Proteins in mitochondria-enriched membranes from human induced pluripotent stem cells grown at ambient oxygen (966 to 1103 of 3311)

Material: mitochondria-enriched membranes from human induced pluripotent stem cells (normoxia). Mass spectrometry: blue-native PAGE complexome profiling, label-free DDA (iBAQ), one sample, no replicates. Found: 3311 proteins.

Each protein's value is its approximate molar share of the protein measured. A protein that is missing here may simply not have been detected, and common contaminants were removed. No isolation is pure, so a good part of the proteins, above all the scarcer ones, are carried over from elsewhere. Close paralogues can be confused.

VASP: 130 ppm, known location: cytoplasm and cytoskeleton; ANXA3: 130 ppm; RHOT2: 130 ppm, known location: mitochondrion; TFAM: 130 ppm, known location: mitochondrion; VIM: 130 ppm, known location: cytoplasm and cytoskeleton; QPCTL: 130 ppm, known location: Golgi; MRPS35: 130 ppm, known location: mitochondrion; RPS29: 130 ppm, known location: cytoplasm and cytosol; RABAC1: 130 ppm, known location: cell membrane and cytoplasm; CDK1: 130 ppm, known location: nucleus and cytoplasm; SLC30A7: 130 ppm, known location: Golgi and cytoplasmic vesicle; RMDN3: 130 ppm, known location: mitochondrion and cytoplasm; SPTLC2: 130 ppm, known location: endoplasmic reticulum; PDCD5: 130 ppm; TMEM128: 130 ppm, known location: membrane; VKORC1L1: 130 ppm; RRBP1: 130 ppm, known location: endoplasmic reticulum; NT5DC2: 130 ppm, known location: cytoplasm; RAB21: 130 ppm, known location: endoplasmic reticulum and Golgi; HLA-C: 130 ppm, known location: cell membrane and endoplasmic reticulum; CDH1: 130 ppm, known location: cell junction and adherens junction; SAR1A: 130 ppm, known location: endoplasmic reticulum and Golgi; PLPP3: 130 ppm, known location: cell membrane and basolateral cell membrane; CHMP6: 130 ppm, known location: endomembrane system and endosome membrane.
SCFD1: 130 ppm, known location: cytoplasm and endoplasmic reticulum; RAD23B: 130 ppm, known location: nucleus and cytoplasm; BST2: 130 ppm, known location: Golgi and cell membrane; BCL2L13: 130 ppm, known location: mitochondrion and nucleus; QDPR: 130 ppm; MRPL28: 130 ppm, known location: mitochondrion; ATAD1: 130 ppm, known location: mitochondrion and peroxisome; SDHC: 130 ppm, known location: mitochondrion; PTGES3: 130 ppm, known location: cytoplasm; IPO5: 130 ppm, known location: cytoplasm and nucleus; SMIM12: 120 ppm, known location: membrane; HIBADH: 120 ppm, known location: mitochondrion; LAMC1: 120 ppm, known location: secreted and extracellular space; KTN1: 120 ppm, known location: endoplasmic reticulum; MTHFD1: 120 ppm, known location: cytoplasm; PIGT: 120 ppm, known location: endoplasmic reticulum; TMEM106B: 120 ppm, known location: late endosome membrane and lysosome; VSNL1: 120 ppm; CD276: 120 ppm, known location: membrane; PPA1: 120 ppm, known location: cytoplasm; RHEB: 120 ppm, known location: endomembrane system and lysosome; GNB4: 120 ppm; EMC1: 120 ppm, known location: endoplasmic reticulum; DDX5: 120 ppm, known location: nucleus and nucleolus.
RAB9A: 120 ppm, known location: cell membrane and endoplasmic reticulum; RBPMS: 120 ppm, known location: nucleus and cytoplasm; MRPS21: 120 ppm, known location: mitochondrion; PDF: 120 ppm, known location: mitochondrion; ITGA5: 120 ppm, known location: cell membrane and cell junction; DSTN: 120 ppm; NECTIN2: 120 ppm, known location: cell membrane; LRPAP1: 120 ppm, known location: rough endoplasmic reticulum lumen and endoplasmic reticulum; PRDX2: 120 ppm, known location: cytoplasm; PLD3: 120 ppm, known location: endoplasmic reticulum and lysosome; ACLY: 120 ppm, known location: cytoplasm and cytosol; CAPZA1: 120 ppm, known location: cytoplasm and cytoskeleton; APP: 120 ppm, known location: cell membrane and membrane; ATP5IF1: 120 ppm, known location: mitochondrion; CRTAP: 120 ppm, known location: secreted and extracellular space; DAZAP1: 120 ppm, known location: cytoplasm and nucleus; NPTN: 120 ppm, known location: cell membrane and postsynaptic density; SRSF1: 120 ppm, known location: cytoplasm and nucleus; PYCR2: 120 ppm, known location: cytoplasm and mitochondrion; MICOS13: 120 ppm, known location: mitochondrion; ATAD3B: 120 ppm, known location: mitochondrion; SLC25A17: 120 ppm, known location: cytoplasm and peroxisome; TBCA: 120 ppm, known location: cytoplasm and cytoskeleton; EIF3L: 120 ppm, known location: cytoplasm.
SLC25A12: 120 ppm, known location: mitochondrion; TMEM14C: 120 ppm, known location: mitochondrion; DDX3X: 120 ppm, known location: cell membrane and nucleus; PUS1: 120 ppm, known location: mitochondrion and nucleus; B2M: 120 ppm, known location: secreted and cell surface; ARL2: 120 ppm, known location: mitochondrion and cytoplasm; RAB8B: 120 ppm, known location: cell membrane and cytoplasmic vesicle; IGF2R: 110 ppm, known location: Golgi and endosome membrane; ST13/ST13P4/ST13P5: 110 ppm, known location: cytoplasm; DUT: 110 ppm, known location: nucleus and mitochondrion; ARPC4: 110 ppm, known location: cytoplasm and cytoskeleton; HNRNPH3: 110 ppm, known location: nucleus; YTHDF2: 110 ppm, known location: cytoplasm and cytosol; SLC6A6: 110 ppm, known location: cell membrane; ATP6V1G1: 110 ppm, known location: apical cell membrane; PLPP2: 110 ppm, known location: membrane and cell membrane; PCMT1: 110 ppm, known location: cytoplasm and cytosol; CERS4: 110 ppm, known location: endoplasmic reticulum; MRM3: 110 ppm, known location: mitochondrion; CARD19: 110 ppm, known location: nucleus and endoplasmic reticulum; MAN2A1: 110 ppm, known location: Golgi; FAF2: 110 ppm, known location: cytoplasm and lipid droplet; MYL12A/MYL12B/MYL9: 110 ppm; COASY: 110 ppm, known location: cytoplasm and mitochondrion.
DNAJC10: 110 ppm, known location: endoplasmic reticulum; CPT1A: 110 ppm, known location: mitochondrion; SLC25A26: 110 ppm, known location: mitochondrion; PYCR1: 110 ppm, known location: mitochondrion; PTP4A2/PTP4A1: 110 ppm, known location: cell membrane and early endosome; NCSTN: 110 ppm, known location: membrane and cytoplasmic vesicle membrane; CYBA: 110 ppm, known location: cell membrane; HNRNPA3: 110 ppm, known location: nucleus; GOLIM4: 110 ppm, known location: Golgi and endosome membrane; HDLBP: 110 ppm, known location: cytoplasm and nucleus; MFN2: 110 ppm, known location: mitochondrion; TOR1AIP1: 110 ppm, known location: nucleus; GLO1: 110 ppm; AARS1: 110 ppm, known location: cytoplasm and nucleus; CSE1L: 110 ppm, known location: cytoplasm and nucleus; SMIM8: 110 ppm, known location: membrane; SURF1: 110 ppm, known location: mitochondrion; KHDRBS1/KHDRBS2: 110 ppm, known location: nucleus and cytoplasm; PIN4: 110 ppm, known location: nucleus and nucleolus; VTI1B: 110 ppm, known location: early endosome membrane and late endosome membrane; POLDIP2: 110 ppm, known location: mitochondrion and nucleus; XRCC6: 110 ppm, known location: nucleus and chromosome; DNAJC8: 110 ppm, known location: nucleus; UBE2M: 110 ppm.
THY1: 110 ppm, known location: cell membrane; LIN7C: 110 ppm, known location: cell membrane and basolateral cell membrane; ERVH48-1: 110 ppm, known location: secreted; MRPS11: 110 ppm, known location: mitochondrion; TSPAN3: 110 ppm, known location: membrane; ANXA7: 110 ppm; MAPRE1: 110 ppm, known location: cytoplasm and cytoskeleton; EXD2: 110 ppm, known location: mitochondrion and nucleus; UBE2V1: 110 ppm, known location: nucleus; RAP2C: 110 ppm, known location: cytoplasm and recycling endosome membrane; LMNB1: 110 ppm, known location: nucleus; UBL5: 110 ppm, known location: cytoplasm and nucleus; MANBAL: 100 ppm, known location: membrane; NSF: 100 ppm, known location: cytoplasm; GPT2: 100 ppm; RUVBL2: 100 ppm, known location: nucleus and nucleoplasm; STMN1: 100 ppm, known location: cytoplasm and cytoskeleton; JAM3: 100 ppm, known location: cell membrane and cell junction.